Title: Enolase 2 (ENO2) in Zea mays [P42895]

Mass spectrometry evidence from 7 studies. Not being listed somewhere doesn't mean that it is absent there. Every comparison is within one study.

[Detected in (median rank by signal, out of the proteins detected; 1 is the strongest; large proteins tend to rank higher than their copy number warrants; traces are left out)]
- root; rank 60 of 1600 (2 studies, 55 to 66)
- embryo; rank 65 of 1700 (1 study)
- leaf; rank 110 of 1200 (1 study)
- callus; rank 130 of 1400 (1 study)

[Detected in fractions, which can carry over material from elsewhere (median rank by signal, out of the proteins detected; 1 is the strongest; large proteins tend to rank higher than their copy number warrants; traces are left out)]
- leaf, depleted of abundant proteins; rank 97 of 2100 (1 study)
- root apoplast, apoplastic fluid; rank 77 of 1200 (1 study)
- root, soluble fraction; rank 140 of 1100 (1 study)

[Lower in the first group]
- callus induced from immature embryo (one month) vs immature embryo, in callus induced in culture from immature zygotic embryos of maize Tuxpeño VS-535 vs immature zygotic embryos of maize Tuxpeño VS-535: 1.5-fold (n=3)